# HIBADH (3-hydroxyisobutyrate dehydrogenase, mitochondrial) in Sus scrofa

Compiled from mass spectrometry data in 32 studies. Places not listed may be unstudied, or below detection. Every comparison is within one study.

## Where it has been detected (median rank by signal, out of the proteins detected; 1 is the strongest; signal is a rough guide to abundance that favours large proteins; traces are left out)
- oocytes; rank 120 of 1700 (1 study)
- liver; rank 250 of 3700 (2 studies, 160 to 330)
- fermented sausage (Sus scrofa with Lactococcus lactis); rank 190 of 1900 (1 study)
- left atrium; rank 320 of 5200 (1 study)
- right atrium; rank 360 of 5200 (1 study)
- sperm; rank 230 of 1700 (1 study)
- left ventricle; rank 400 of 5000 (1 study)
- heart left ventricle; rank 290 of 2400 (2 studies, 280 to 300)
- right ventricle; rank 440 of 5000 (1 study)
- lung; rank 450 of 4600 (1 study)
- longissimus dorsi muscle; rank 520 of 5100 (1 study)
- sperm; rank 330 of 1800 (1 study)
- skeletal muscle; rank 350 of 1900 (2 studies, 300 to 400)
- anterior pituitary cells; rank 650 of 6400 (1 study)
- kidney; rank 470 of 3300 (1 study)
- pancreas; rank 710 of 6500 (2 studies, 490 to 920)
- heart; rank 450 of 2400 (1 study)
- cerebral cortex; rank 790 of 4600 (1 study)
- lung lower lobe; rank 730 of 3200 (1 study)
- lung; rank 870 of 4200 (2 studies, 600 to 1100)
- caudate nucleus; rank 980 of 5100 (1 study)
- lung upper lobe; rank 800 of 2900 (1 study)
- pancreatic ductal organoids; rank 1500 of 8300 (1 study)
- IPEC-J2 cells; rank 760 of 2000 (1 study)
- skeletal muscle; rank 480 of 780 (1 study)
- distal colon; rank 1000 of 3200 (1 study)
- vocal fold; rank 720 of 1600 (1 study)
- breast; rank 870 of 2200 (1 study)
- stomach pylorus; rank 1200 of 3000 (1 study)
- IPEC-J2 cells (Sus scrofa with Salmonella enterica); rank 1100 of 2100 (1 study)
- airway leukocytes; rank 1200 of 2400 (1 study)
- granulosa cells; rank 1400 of 3100 (1 study)
- duodenum; rank 1500 of 3500 (1 study)
- endometrium; rank 1900 of 5100 (1 study)
- ileum; rank 1500 of 3300 (1 study)
- artery; rank 1200 of 2100 (1 study)
- pituitary gland; rank 2300 of 6400 (1 study)
- jejunum; rank 2100 of 3500 (1 study)

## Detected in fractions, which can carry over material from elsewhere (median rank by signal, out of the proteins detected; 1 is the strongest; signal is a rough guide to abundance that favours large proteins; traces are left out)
- kidney, cytosol; rank 160 of 1600 (1 study)
- liver, cytosol; rank 200 of 1300 (1 study)
- liver, microsomes; rank 440 of 1600 (1 study)

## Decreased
- Duchenne muscular dystrophy model (DMD exon 52 deletion) vs wild type [skeletal muscle (tibialis cranialis) of 3.5-month-old pigs]: 3x (n=3)